## Putative nucleoside 2-deoxyribosyltransferase (PA14_01780), Pseudomonas aeruginosa

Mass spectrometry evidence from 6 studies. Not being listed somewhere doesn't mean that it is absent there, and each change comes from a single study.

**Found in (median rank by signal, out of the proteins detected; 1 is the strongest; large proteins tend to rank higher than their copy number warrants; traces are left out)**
* pellicle biofilm — rank 320 of 1800 (1 study)
* cultured cells — rank 1100 of 2700 (5 studies, 360 to 1700)

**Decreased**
* nutrient-replete growth vs 48 h nitrogen starvation, in Pseudomonas aeruginosa UCBPP-PA14 cells in MOPS minimal medium: 14-fold (n=4)
* 3 h vs 1 h of growth, in Pseudomonas aeruginosa PA14 liquid cultures: 1.7-fold (n=4)